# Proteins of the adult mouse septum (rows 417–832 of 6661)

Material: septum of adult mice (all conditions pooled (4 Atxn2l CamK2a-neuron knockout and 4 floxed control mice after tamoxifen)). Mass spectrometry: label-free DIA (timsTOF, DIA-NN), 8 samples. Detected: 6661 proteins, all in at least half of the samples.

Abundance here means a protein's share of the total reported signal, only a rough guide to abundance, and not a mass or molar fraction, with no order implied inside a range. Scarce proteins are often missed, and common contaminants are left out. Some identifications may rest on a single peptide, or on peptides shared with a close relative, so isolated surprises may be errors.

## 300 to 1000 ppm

| gene | protein |
| --- | --- |
| AAK1 |  |
| AARS1 |  |
| ABI1 |  |
| ACAA2 |  |
| ACLY |  |
| ACTR1A |  |
| ACTR3 |  |
| ADH5 |  |
| AFG3L2 |  |
| AHCYL2 |  |
| ALDH1L1 |  |
| ALDH5A1 |  |
| AMPH |  |
| AP1B1 |  |
| AP2A2 |  |
| APOE |  |
| ARF5 |  |
| ARL8B |  |
| ARPC5L |  |
| ASPA |  |
| ATP5F1D |  |
| ATP5PO |  |
| AUH |  |
| BASP1 |  |
| BDH1 |  |
| BRK1 |  |
| C12orf57 |  |
| CACNA2D1 |  |
| CACNA2D2 |  |
| CACNG8 |  |
| CADM2 |  |
| CADPS |  |
| CAMK1D |  |
| CBR1 |  |
| CBX3 |  |
| CCT4 |  |
| CCT5 |  |
| CCT6A |  |
| CFL2 |  |
| CHCHD4 |  |
| CHORDC1 |  |
| CHTOP |  |
| CLASP2 |  |
| CLIC4 |  |
| CLIC6 |  |
| COPS2 |  |
| COPS3 |  |
| COPS5 |  |
| CORO1A |  |
| CORO1B |  |
| CPE |  |
| CRIP2 |  |
| CRYZL1 |  |
| CTNNA2 |  |
| CTNNB1 |  |
| CYFIP2 |  |
| CYRIB |  |
| DBN1 |  |
| DCLK1 |  |
| DCTN1 |  |
| DCTN2 |  |
| DDAH1 |  |
| DDB1 |  |
| DDX39B |  |
| DENR |  |
| DIRAS2 |  |
| DLG1 |  |
| DLG3 |  |
| DLG4 |  |
| DNAJA1 |  |
| DNAJA2 |  |
| DPP6 |  |
| DPYSL3 |  |
| DPYSL5 |  |
| DUSP3 |  |
| DYNC1LI1 |  |
| DYNLL2 |  |
| EEF1G |  |
| EIF4H |  |
| EPB41L2 |  |
| ERC2 |  |
| ETFB |  |
| EZR |  |
| FARSA |  |
| FH |  |
| FIS1 |  |
| FKBP4 |  |
| G3BP2 |  |
| GABARAPL2 |  |
| GIT1 |  |
| GMFB |  |
| GNAI2 |  |
| GNG3 |  |
| GNG4 |  |
| GPD1 |  |
| GPD2 |  |
| GRIA2 |  |
| GSN |  |
| HADHB |  |
| HAGH |  |
| HAPLN1 |  |
| HIBADH |  |
| HNRNPC |  |
| HNRNPM |  |
| HNRNPR |  |
| HP1BP3 |  |
| HPCAL4 |  |
| HSPA2 |  |
| HSPH1 |  |
| IDH1 |  |
| IMPACT |  |
| IPO5 |  |
| ISCU |  |
| ITPA |  |
| IVD |  |
| KCTD12 |  |
| KHDRBS1 |  |
| KIAA0513 | KIAA0513 |
| KIF21A |  |
| KRAS |  |
| LETM1 |  |
| LGI1 |  |
| LIN7A |  |
| LMNA |  |
| LMNB1 |  |
| MAOB |  |
| MATR3 |  |
| MICAL3 |  |
| MPC2 |  |
| MPI |  |
| MSN |  |
| MTCH2 |  |
| MTPN |  |
| MYH9 |  |
| MYO1D |  |
| MYO5A |  |
| NCS1 |  |
| NDRG4 |  |
| NDUFAB1 |  |
| NDUFB9 |  |
| NFASC |  |
| NHERF1 |  |
| NIPSNAP1 |  |
| NLRX1 |  |
| NNT |  |
| NPEPPS |  |
| NPM1 |  |
| NRCAM |  |
| NRN1 |  |
| NRXN3 |  |
| OGDH |  |
| OGDHL |  |
| OLA1 |  |
| OPA1 |  |
| P4HB |  |
| PA2G4 |  |
| PAFAH1B2 |  |
| PARK7 |  |
| PC |  |
| PCBP2 |  |
| PCDH1 |  |
| PDAP1 |  |
| PDHX |  |
| PEA15 |  |
| PFKL |  |
| PGRMC1 |  |
| PHB2 |  |
| PI4KA |  |
| PICALM |  |
| PIP4K2B |  |
| PIP4K2C |  |
| PLAA |  |
| PLS3 |  |
| PPME1 |  |
| PPP1CB |  |
| PPP1R7 |  |
| PPP1R9B |  |
| PRKAR2B |  |
| PRKCB |  |
| PRKCE |  |
| PRMT1 |  |
| PSAT1 |  |
| PSD3 |  |
| PSMA1 |  |
| PSMA4 |  |
| PSMA5 |  |
| PSMA6 |  |
| PSMB1 |  |
| PSMB2 |  |
| PSMB6 |  |
| PSMC2 |  |
| PSMC5 |  |
| PSMD1 |  |
| PSMD6 |  |
| PSME1 |  |
| PTK2B |  |
| PTPN11 |  |
| PTPRZ1 |  |
| PVALB |  |
| PYCR3 |  |
| RAB10 |  |
| RAB18 |  |
| RAB1A |  |
| RAB33B |  |
| RAB3C |  |
| RAB5A |  |
| RAB6A |  |
| RABEP1 |  |
| RACK1 |  |
| RASAL3 |  |
| REEP1 |  |
| REEP5 |  |
| RGS7 |  |
| ROCK2 |  |
| RPL10A |  |
| RPL11 |  |
| RPL12 |  |
| RPL15 |  |
| RPL18A |  |
| RPL22 |  |
| RPL27 |  |
| RPL27A |  |
| RPL30 |  |
| RPL35A |  |
| RPL6 |  |
| RPL7 |  |
| RPL8 |  |
| RPN1 |  |
| RPS11 |  |
| RPS13 |  |
| RPS15A |  |
| RPS16 |  |
| RPS18 |  |
| RPS20 |  |
| RPS24 |  |
| RPS27 |  |
| RPS27A |  |
| RPS29 |  |
| RPS7 |  |
| RPS9 |  |
| RTCB |  |
| RTN1 |  |
| SCAMP1 |  |
| SCG2 |  |
| SEPTIN2 |  |
| SEPTIN8 |  |
| SEPTIN9 |  |
| SFPQ |  |
| SFXN3 |  |
| SH3GLB2 |  |
| SLC12A2 |  |
| SLC25A4 |  |
| SND1 |  |
| SNRPD3 |  |
| SOD1 |  |
| SPTBN2 |  |
| SRSF1 |  |
| SRSF3 |  |
| SRSF5 |  |
| STK39 |  |
| STMN1 |  |
| STOML2 |  |
| STX12 |  |
| SV2A |  |
| SYNGAP1 |  |
| TALDO1 |  |
| TCP1 |  |
| TIMM10 |  |
| TIMM13 |  |
| TIMM9 |  |
| TPM1 |  |
| TSPAN2 |  |
| TUBB6 |  |
| TXNL1 |  |
| UGP2 |  |
| UQCRQ |  |
| USP14 |  |
| VAMP2 |  |
| VAPA |  |
| VAPB |  |
| VARS1 |  |
| VAT1 |  |
| VAT1L |  |
| VCAN |  |
| VCL |  |
| VPS29 |  |
| VPS35 |  |
| WARS1 |  |
| WASF1 |  |
| WDR7 |  |
| YARS1 |  |

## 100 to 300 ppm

  ACP1
  AHSA1
  AIFM1
  AK1
  ALDH1B1
  AP3B2
  ARPC1A
  ATIC
  BAIAP2
  BPHL
  BPNT1
  BSN
  C2CD2L
  CACYBP
  CADM3
  CAP2
  CCDC50
  CMAS
  CNTNAP1
  COPS4
  COPS6
  COX7C
  CRYAB
  CSNK2B
  DARS1
  DCLK2
  DDX1
  DDX3X
  DTD1
  EFHD2
  EIF4A1
  ELAVL1
  EML5
  ENSA
  EPS15L1
  FLOT1
  FLOT2
  FUS
  FXR1
  GABARAPL1
  GAD1
  GDAP1L1
  GJA1
  GNAS
  GNAZ
  GNB4
  GNG5
  GPHN
  HDGF
  HDHD2
  HNRNPF
  HPX
  HSPA4L
  INPP1
  KCNAB2
  KHSRP
  KIF5C
  KLC1
  LASP1
  LGALSL
  LGI3
  LRP1
  LUC7L2
  MAP2K4
  MAP4
  ME1
  NAA50
  NECAB2
  NECAP1
  NTRK2
  NUTF2
  PACS1
  PAK1
  PDCD6IP
  PDIA4
  PFKP
  PHPT1
  PIP5K1C
  PLEC
  PPA1
  PPM1A
  PPP2R5D
  PSIP1
  PSMB4
  PSMB7
  PSMC6
  PSMD12
  PSME2
  PTPA
  RAB21
  RAB35
  RAB5C
  RAB6B
  RASAL1
  RCN2
  RDX
  REEP3
  RNF214
  RPL13
  RPL24
  RPL4
  RPS25
  RUFY3
  SAMM50
  SEPTIN5
  SGTA
  SH3BGRL3
  SLC4A4
  SLC6A17
  SLC7A14
  SNRPD2
  SNU13
  STRAP
  TFG
  THEM4
  TLN2
  TOM1L2
  TPT1
  TRIM28
  TST
  UBE2M
  UCHL3
  USP38
  USP5
  ZC2HC1A